Title: Chlorocebus sabaeus Coiled-coil domain containing 25 (CCDC25)

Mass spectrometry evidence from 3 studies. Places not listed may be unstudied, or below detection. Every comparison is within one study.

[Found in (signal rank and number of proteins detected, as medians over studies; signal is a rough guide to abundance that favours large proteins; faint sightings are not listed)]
  Vero E6 cells: no. 1200 of 5100 (2 studies, 780 to 1600)
  Vero E6 cells (Chlorocebus sabaeus with Severe acute respiratory syndrome coronavirus 2): no. 1500 of 5200 (2 studies, 1400 to 1600)
  COS-7 cells: no. 4400 of 7900 (1 study)